Drosophila melanogaster Protein archease-like (Archease)

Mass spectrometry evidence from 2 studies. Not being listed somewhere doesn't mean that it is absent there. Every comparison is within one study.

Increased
dissected guts of adult male Drosophila melanogaster; P. entomophila infection (6 h) vs uninfected: 1.7× (n=5)
dissected guts of adult female Drosophila melanogaster; P. entomophila infection (16 h) vs uninfected: 2.2× (n=5)
wing imaginal discs of third-instar larvae of Drosophila melanogaster; RpS3 heterozygous mutant vs wild type: 1.9× (n=3)